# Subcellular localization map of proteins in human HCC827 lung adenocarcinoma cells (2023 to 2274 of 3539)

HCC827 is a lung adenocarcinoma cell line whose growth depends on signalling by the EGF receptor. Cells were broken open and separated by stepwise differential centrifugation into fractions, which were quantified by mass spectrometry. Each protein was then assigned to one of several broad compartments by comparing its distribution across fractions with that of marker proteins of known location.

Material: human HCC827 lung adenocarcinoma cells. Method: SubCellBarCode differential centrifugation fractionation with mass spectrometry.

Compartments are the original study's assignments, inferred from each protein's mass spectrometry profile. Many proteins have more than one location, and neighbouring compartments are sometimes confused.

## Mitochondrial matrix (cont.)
Gene name	Accession	Protein
TRMT10C	Q7L0Y3	tRNA methyltransferase 10 homolog C
TRMT2B	Q96GJ1	tRNA (uracil-5-)-methyltransferase homolog B
TRMT61B	Q9BVS5	tRNA (adenine(58)-N(1))-methyltransferase, mitochondrial
TRMU	O75648	Mitochondrial tRNA-specific 2-thiouridylase 1
TSFM	P43897	Elongation factor Ts, mitochondrial
TST	Q16762	Thiosulfate sulfurtransferase
TUFM	P49411	Elongation factor Tu, mitochondrial
TXN2	Q99757	Thioredoxin, mitochondrial
TXNRD2	Q9NNW7	Thioredoxin reductase 2, mitochondrial
VWA8	A3KMH1	von Willebrand factor A domain-containing protein 8
XPNPEP3	Q9NQH7	Xaa-Pro aminopeptidase 3
YARS2	Q9Y2Z4	Tyrosine--tRNA ligase, mitochondrial

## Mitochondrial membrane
Gene	Accession	Protein name	Note
ABCB10	Q9NRK6	ATP-binding cassette sub-family B member 10, mitochondrial	
ABCB7	O75027	Iron-sulfur clusters transporter ABCB7, mitochondrial	
ABCB8	Q9NUT2	Mitochondrial potassium channel ATP-binding subunit	
ACAD9	Q9H845	Complex I assembly factor ACAD9, mitochondrial	
ADCK1	Q86TW2	AarF domain-containing protein kinase 1	
ADCK5	Q3MIX3	Uncharacterized aarF domain-containing protein kinase 5	UniProt gives membrane
AFG3L2	Q9Y4W6	Mitochondrial inner membrane m-AAA protease component AFG3L2	
AGK	Q53H12	Acylglycerol kinase, mitochondrial	
AGPAT5	Q9NUQ2	1-acyl-sn-glycerol-3-phosphate acyltransferase epsilon	
AIFM1	O95831	Apoptosis-inducing factor 1, mitochondrial	
AKAP1	Q92667	A-kinase anchor protein 1, mitochondrial	
ALDH1L1	O75891	Cytosolic 10-formyltetrahydrofolate dehydrogenase	UniProt gives cytoplasm and cytosol
APOO	Q9BUR5	MICOS complex subunit MIC26	
APOOL	Q6UXV4	MICOS complex subunit MIC27	
ARL10	Q8N8L6	ADP-ribosylation factor-like protein 10	
ARMC1	Q9NVT9	Armadillo repeat-containing protein 1	
ARMC10	Q8N2F6	Armadillo repeat-containing protein 10	
ARMCX3	Q9UH62	Armadillo repeat-containing X-linked protein 3	
ATAD1	Q8NBU5	Outer mitochondrial transmembrane helix translocase	
ATAD3A	Q9NVI7	ATPase family AAA domain-containing protein 3A	
ATAD3B	Q5T9A4	ATPase family AAA domain-containing protein 3B	
ATP2B3	Q16720	Plasma membrane calcium-transporting ATPase 3	UniProt gives cell membrane and presynaptic cell membrane
BAK1	Q16611	Bcl-2 homologous antagonist/killer	
BBC3	Q9BXH1	Bcl-2-binding component 3, isoforms 1/2	
BCL2L1	Q07817	Bcl-2-like protein 1	
BCL2L13	Q9BXK5	Bcl-2-like protein 13	
BCS1L	Q9Y276	Mitochondrial chaperone BCS1	
BDH1	Q02338	D-beta-hydroxybutyrate dehydrogenase, mitochondrial	
BNIP3	Q12983	BCL2/adenovirus E1B 19 kDa protein-interacting protein 3	
C3orf33	Q6P1S2	Protein C3orf33	UniProt gives membrane and secreted
CCDC127	Q96BQ5	Coiled-coil domain-containing protein 127	
CCDC51	Q96ER9	Mitochondrial potassium channel	
CCDC90B	Q9GZT6	Coiled-coil domain-containing protein 90B, mitochondrial	
CCSAP	Q6IQ19	Centriole, cilia and spindle-associated protein	UniProt gives cytoplasm and cytoskeleton
CEP128	Q6ZU80	Centrosomal protein of 128 kDa	UniProt gives cytoplasm and cytoskeleton
CEP152	O94986	Centrosomal protein of 152 kDa	UniProt gives cytoplasm and cytoskeleton
CEP57	Q86XR8	Centrosomal protein of 57 kDa	UniProt gives nucleus and cytoplasm
CEP63	Q96MT8	Centrosomal protein of 63 kDa	UniProt gives cytoplasm and cytoskeleton
CEP70	Q8NHQ1	Centrosomal protein of 70 kDa	UniProt gives cytoplasm and cytoskeleton
CHCHD1	Q96BP2	Small ribosomal subunit protein mS37	
CHCHD3	Q9NX63	MICOS complex subunit MIC19	
CHCHD4	Q8N4Q1	Mitochondrial intermembrane space import and assembly protein 40	
CHCHD6	Q9BRQ6	MICOS complex subunit MIC25	
CHDH	Q8NE62	Choline dehydrogenase, mitochondrial	
CISD1	Q9NZ45	CDGSH iron-sulfur domain-containing protein 1	
COA1	Q9GZY4	Cytochrome c oxidase assembly factor 1 homolog	
COA3	Q9Y2R0	Cytochrome c oxidase assembly factor 3 homolog, mitochondrial	
COMTD1	Q86VU5	Catechol O-methyltransferase domain-containing protein 1	UniProt gives membrane
COQ10B	Q9H8M1	Coenzyme Q-binding protein COQ10 homolog B, mitochondrial	
COX10	Q12887	Protoheme IX farnesyltransferase, mitochondrial	
COX11	Q9Y6N1	Cytochrome c oxidase assembly protein COX11, mitochondrial	
COX14	Q96I36	Cytochrome c oxidase assembly protein COX14	
COX20	Q5RI15	Cytochrome c oxidase assembly protein COX20, mitochondrial	
COX4I1	P13073	Cytochrome c oxidase subunit 4 isoform 1, mitochondrial	
COX5A	P20674	Cytochrome c oxidase subunit 5A, mitochondrial	
COX5B	P10606	Cytochrome c oxidase subunit 5B, mitochondrial	
COX6B1	P14854	Cytochrome c oxidase subunit 6B1	
COX6C	P09669	Cytochrome c oxidase subunit 6C	
COX7A2	P14406	Cytochrome c oxidase subunit 7A2, mitochondrial	
COX7A2L	O14548	Cytochrome c oxidase subunit 7A2-like, mitochondrial	
COX7C	P15954	Cytochrome c oxidase subunit 7C, mitochondrial	
CPT1A	P50416	Carnitine O-palmitoyltransferase 1, liver isoform	
CYB5R1	Q9UHQ9	NADH-cytochrome b5 reductase 1	UniProt gives membrane
CYC1	P08574	Cytochrome c1, heme protein, mitochondrial	
DHODH	Q02127	Dihydroorotate dehydrogenase (quinone), mitochondrial	
DNAJA3	Q96EY1	DnaJ homolog subfamily A member 3, mitochondrial	
DNAJC11	Q9NVH1	DnaJ homolog subfamily C member 11	
DNAJC19	Q96DA6	Mitochondrial import inner membrane translocase subunit TIM14	
DNAJC30	Q96LL9	DnaJ homolog subfamily C member 30, mitochondrial	
ECSIT	Q9BQ95	Evolutionarily conserved signaling intermediate in Toll pathway, mitochondrial	
EEPD1	Q7L9B9	Endonuclease/exonuclease/phosphatase family domain-containing protein 1	
ETFDH	Q16134	Electron transfer flavoprotein-ubiquinone oxidoreductase, mitochondrial	
EXD2	Q9NVH0	Exonuclease 3'-5' domain-containing protein 2	
EXOG	Q9Y2C4	Nuclease EXOG, mitochondrial	
FAM162A	Q96A26	Protein FAM162A	
FAM210A	Q96ND0	Protein FAM210A	
FAM210B	Q96KR6	Protein FAM210B, mitochondrial	
FBXL4	Q9UKA2	F-box/LRR-repeat protein 4	
FIS1	Q9Y3D6	Mitochondrial fission 1 protein	
FOXRED1	Q96CU9	FAD-dependent oxidoreductase domain-containing protein 1	
FUNDC1	Q8IVP5	FUN14 domain-containing protein 1	
FUNDC2	Q9BWH2	FUN14 domain-containing protein 2	
GDAP1	Q8TB36	Ganglioside-induced differentiation-associated protein 1	
GHITM	Q9H3K2	Growth hormone-inducible transmembrane protein	
GPAM	Q9HCL2	Glycerol-3-phosphate acyltransferase 1, mitochondrial	
GPD2	P43304	Glycerol-3-phosphate dehydrogenase, mitochondrial	
GTPBP8	Q8N3Z3	GTP-binding protein 8	
HADHA	P40939	Trifunctional enzyme subunit alpha, mitochondrial	
HADHB	P55084	Trifunctional enzyme subunit beta, mitochondrial	
HAX1	O00165	HCLS1-associated protein X-1	
HCCS	P53701	Holocytochrome c-type synthase	
HSDL1	Q3SXM5	Inactive hydroxysteroid dehydrogenase-like protein 1	
IMMT	Q16891	MICOS complex subunit MIC60	
KIAA1191	Q96A73	Putative monooxygenase p33MONOX	UniProt gives cytoplasm
LETM1	O95202	Mitochondrial proton/calcium exchanger protein	
LETMD1	Q6P1Q0	LETM1 domain-containing protein 1	
LIPT1	Q9Y234	Lipoyl amidotransferase LIPT1, mitochondrial	
MAOA	P21397	Amine oxidase [flavin-containing] A	
MAVS	Q7Z434	Mitochondrial antiviral-signaling protein	
MCL1	Q07820	Induced myeloid leukemia cell differentiation protein Mcl-1	
MCU	Q8NE86	Calcium uniporter protein, mitochondrial	
MCUR1	Q96AQ8	Mitochondrial calcium uniporter regulator 1	
MFF	Q9GZY8	Mitochondrial fission factor	
MFN1	Q8IWA4	Mitofusin-1	
MFN2	O95140	Mitofusin-2	
MGST3	O14880	Glutathione S-transferase 3, mitochondrial	
MICU1	Q9BPX6	Calcium uptake protein 1, mitochondrial	
MICU2	Q8IYU8	Calcium uptake protein 2, mitochondrial	
MIEF1	L0R8F8	Mitochondrial ribosome and complex I assembly factor AltMIEF1	
MKKS	Q9NPJ1	Molecular chaperone MKKS	UniProt gives cytoplasm and cytoskeleton
MPC2	O95563	Mitochondrial pyruvate carrier 2	
MPV17	P39210	Mitochondrial inner membrane protein Mpv17	
MPV17L2	Q567V2	Mpv17-like protein 2	
MRS2	Q9HD23	Magnesium transporter MRS2 homolog, mitochondrial	
MT-ATP6	P00846	ATP synthase F(0) complex subunit a	
MT-CO1	P00395	Cytochrome c oxidase subunit 1	
MT-CO2	P00403	Cytochrome c oxidase subunit 2	
MT-CO3	P00414	Cytochrome c oxidase subunit 3	
MT-ND1	P03886	NADH-ubiquinone oxidoreductase chain 1	
MT-ND2	P03891	NADH-ubiquinone oxidoreductase chain 2	
MT-ND3	P03897	NADH-ubiquinone oxidoreductase chain 3	
MT-ND5	P03915	NADH-ubiquinone oxidoreductase chain 5	
MTCH1	Q9NZJ7	Mitochondrial carrier homolog 1	
MTCH2	Q9Y6C9	Mitochondrial carrier homolog 2	
MTFR1	Q15390	Mitochondrial fission regulator 1	
MTFR1L	Q9H019	Mitochondrial fission regulator 1-like	
MTFR2	Q6P444	Mitochondrial fission regulator 2	
MTPAP	Q9NVV4	Poly(A) RNA polymerase, mitochondrial	
MTX1	Q13505	Metaxin-1	
MTX2	O75431	Metaxin-2	
MTX3	Q5HYI7	Metaxin-3	
MUL1	Q969V5	Mitochondrial ubiquitin ligase activator of NFKB 1	
MYO19	Q96H55	Unconventional myosin-XIX	
NDUFA10	O95299	NADH dehydrogenase [ubiquinone] 1 alpha subcomplex subunit 10, mitochondrial	
NDUFA11	Q86Y39	NADH dehydrogenase [ubiquinone] 1 alpha subcomplex subunit 11	
NDUFA12	Q9UI09	NADH dehydrogenase [ubiquinone] 1 alpha subcomplex subunit 12	
NDUFA13	Q9P0J0	NADH dehydrogenase [ubiquinone] 1 alpha subcomplex subunit 13	
NDUFA3	O95167	NADH dehydrogenase [ubiquinone] 1 alpha subcomplex subunit 3	
NDUFA4	O00483	Cytochrome c oxidase subunit NDUFA4	
NDUFA5	Q16718	NADH dehydrogenase [ubiquinone] 1 alpha subcomplex subunit 5	
NDUFA6	P56556	NADH dehydrogenase [ubiquinone] 1 alpha subcomplex subunit 6	
NDUFA8	P51970	NADH dehydrogenase [ubiquinone] 1 alpha subcomplex subunit 8	
NDUFA9	Q16795	NADH dehydrogenase [ubiquinone] 1 alpha subcomplex subunit 9, mitochondrial	
NDUFAF1	Q9Y375	Complex I intermediate-associated protein 30, mitochondrial	
NDUFAF2	Q8N183	NADH dehydrogenase [ubiquinone] 1 alpha subcomplex assembly factor 2	
NDUFAF3	Q9BU61	NADH dehydrogenase [ubiquinone] 1 alpha subcomplex assembly factor 3	
NDUFAF4	Q9P032	NADH dehydrogenase [ubiquinone] 1 alpha subcomplex assembly factor 4	
NDUFAF6	Q330K2	NADH dehydrogenase (ubiquinone) complex I, assembly factor 6	
NDUFB1	O75438	NADH dehydrogenase [ubiquinone] 1 beta subcomplex subunit 1	
NDUFB10	O96000	NADH dehydrogenase [ubiquinone] 1 beta subcomplex subunit 10	
NDUFB11	Q9NX14	NADH dehydrogenase [ubiquinone] 1 beta subcomplex subunit 11, mitochondrial	
NDUFB3	O43676	NADH dehydrogenase [ubiquinone] 1 beta subcomplex subunit 3	
NDUFB4	O95168	NADH dehydrogenase [ubiquinone] 1 beta subcomplex subunit 4	
NDUFB5	O43674	NADH dehydrogenase [ubiquinone] 1 beta subcomplex subunit 5, mitochondrial	
NDUFB6	O95139	NADH dehydrogenase [ubiquinone] 1 beta subcomplex subunit 6	
NDUFB7	P17568	NADH dehydrogenase [ubiquinone] 1 beta subcomplex subunit 7	
NDUFB8	O95169	NADH dehydrogenase [ubiquinone] 1 beta subcomplex subunit 8, mitochondrial	
NDUFB9	Q9Y6M9	NADH dehydrogenase [ubiquinone] 1 beta subcomplex subunit 9	
NDUFC1	O43677	NADH dehydrogenase [ubiquinone] 1 subunit C1, mitochondrial	
NDUFC2	O95298	NADH dehydrogenase [ubiquinone] 1 subunit C2	
NDUFS1	P28331	NADH-ubiquinone oxidoreductase 75 kDa subunit, mitochondrial	
NDUFS2	O75306	NADH dehydrogenase [ubiquinone] iron-sulfur protein 2, mitochondrial	
NDUFS3	O75489	NADH dehydrogenase [ubiquinone] iron-sulfur protein 3, mitochondrial	
NDUFS4	O43181	NADH dehydrogenase [ubiquinone] iron-sulfur protein 4, mitochondrial	
NDUFS5	O43920	NADH dehydrogenase [ubiquinone] iron-sulfur protein 5	
NDUFS6	O75380	NADH dehydrogenase [ubiquinone] iron-sulfur protein 6, mitochondrial	
NDUFS7	O75251	NADH dehydrogenase [ubiquinone] iron-sulfur protein 7, mitochondrial	
NDUFS8	O00217	NADH dehydrogenase [ubiquinone] iron-sulfur protein 8, mitochondrial	
NDUFV1	P49821	NADH dehydrogenase [ubiquinone] flavoprotein 1, mitochondrial	
NDUFV3	P56181	NADH dehydrogenase [ubiquinone] flavoprotein 3, mitochondrial	
NLRX1	Q86UT6	NLR family member X1	
NME3	Q13232	Nucleoside diphosphate kinase 3	
NNT	Q13423	NAD(P) transhydrogenase, mitochondrial	
OCIAD1	Q9NX40	OCIA domain-containing protein 1	UniProt gives endosome
ODF2	Q5BJF6	Outer dense fiber protein 2	UniProt gives cytoplasm and cytoskeleton
OMA1	Q96E52	Metalloendopeptidase OMA1, mitochondrial	
OPA1	O60313	Dynamin-like GTPase OPA1, mitochondrial	
OXA1L	Q15070	Mitochondrial inner membrane protein OXA1L	
PDF	Q9HBH1	Peptide deformylase, mitochondrial	
PET117	Q6UWS5	Protein PET117 homolog, mitochondrial	
PGAM5	Q96HS1	Serine/threonine-protein phosphatase PGAM5, mitochondrial	
PGS1	Q32NB8	CDP-diacylglycerol--glycerol-3-phosphate 3-phosphatidyltransferase, mitochondrial	
PHB2	Q99623	Prohibitin-2	
PISD	Q9UG56	Phosphatidylserine decarboxylase proenzyme, mitochondrial	
PLGRKT	Q9HBL7	Plasminogen receptor (KT)	UniProt gives cell membrane
PNPLA8	Q9NP80	Calcium-independent phospholipase A2-gamma	
PRODH	O43272	Proline dehydrogenase 1, mitochondrial	
PTPMT1	Q8WUK0	Phosphatidylglycerophosphatase and protein-tyrosine phosphatase 1	
RANBP6	O60518	Ran-binding protein 6	UniProt gives cytoplasm and nucleus
RDH13	Q8NBN7	Retinol dehydrogenase 13	
RHOT1	Q8IXI2	Mitochondrial Rho GTPase 1	
RHOT2	Q8IXI1	Mitochondrial Rho GTPase 2	
RMDN3	Q96TC7	Regulator of microtubule dynamics protein 3	
RMND1	Q9NWS8	Required for meiotic nuclear division protein 1 homolog	
ROMO1	P60602	Reactive oxygen species modulator 1	
SAMM50	Q9Y512	Sorting and assembly machinery component 50 homolog	
SCCPDH	Q8NBX0	Saccharopine dehydrogenase-like oxidoreductase	
SCO1	O75880	Protein SCO1 homolog, mitochondrial	
SCO2	O43819	Protein SCO2 homolog, mitochondrial	
SDHA	P31040	Succinate dehydrogenase [ubiquinone] flavoprotein subunit, mitochondrial	
SDHB	P21912	Succinate dehydrogenase [ubiquinone] iron-sulfur subunit, mitochondrial	
SDHC	Q99643	Succinate dehydrogenase cytochrome b560 subunit, mitochondrial	
SERAC1	Q96JX3	Protein SERAC1	
SFXN1	Q9H9B4	Sideroflexin-1	
SFXN2	Q96NB2	Sideroflexin-2	
SFXN3	Q9BWM7	Sideroflexin-3	
SFXN4	Q6P4A7	Sideroflexin-4	
SFXN5	Q8TD22	Sideroflexin-5	
SLC25A1	P53007	Tricarboxylate transport protein, mitochondrial	
SLC25A10	Q9UBX3	Mitochondrial dicarboxylate carrier	
SLC25A11	Q02978	Mitochondrial 2-oxoglutarate/malate carrier protein	
SLC25A12	O75746	Electrogenic aspartate/glutamate antiporter SLC25A12, mitochondrial	
SLC25A13	Q9UJS0	Electrogenic aspartate/glutamate antiporter SLC25A13, mitochondrial	
SLC25A15	Q9Y619	Mitochondrial ornithine transporter 1	
SLC25A19	Q9HC21	Mitochondrial thiamine pyrophosphate carrier	
SLC25A20	O43772	Mitochondrial carnitine/acylcarnitine carrier protein	
SLC25A21	Q9BQT8	Mitochondrial 2-oxodicarboxylate carrier	
SLC25A22	Q9H936	Mitochondrial glutamate carrier 1	
SLC25A24	Q6NUK1	Mitochondrial adenyl nucleotide antiporter SLC25A24	
SLC25A25	Q6KCM7	Mitochondrial adenyl nucleotide antiporter SLC25A25	
SLC25A29	Q8N8R3	Mitochondrial basic amino acids transporter	
SLC25A3	Q00325	Solute carrier family 25 member 3	
SLC25A30	Q5SVS4	Kidney mitochondrial carrier protein 1	
SLC25A32	Q9H2D1	Solute carrier family 25 member 32	
SLC25A35	Q3KQZ1	Solute carrier family 25 member 35	
SLC25A36	Q96CQ1	Solute carrier family 25 member 36	
SLC25A4	P12235	ADP/ATP translocase 1	
SLC25A40	Q8TBP6	Mitochondrial glutathione transporter SLC25A40	
SLC25A42	Q86VD7	Mitochondrial coenzyme A transporter SLC25A42	
SLC25A44	Q96H78	Solute carrier family 25 member 44	
SLC25A46	Q96AG3	Mitochondrial outer membrane protein SLC25A46	
SLC25A5	P05141	ADP/ATP translocase 2	
SLC25A6	P12236	ADP/ATP translocase 3	
SLC30A9	Q6PML9	Proton-coupled zinc antiporter SLC30A9, mitochondrial	
SMIM12	Q96EX1	Small integral membrane protein 12	UniProt gives membrane
SMIM20	Q8N5G0	Small integral membrane protein 20	
SOD2	P04179	Superoxide dismutase [Mn], mitochondrial	
SPG7	Q9UQ90	Mitochondrial inner membrane m-AAA protease component paraplegin	
STOML2	Q9UJZ1	Stomatin-like protein 2, mitochondrial	
SURF1	Q15526	Surfeit locus protein 1	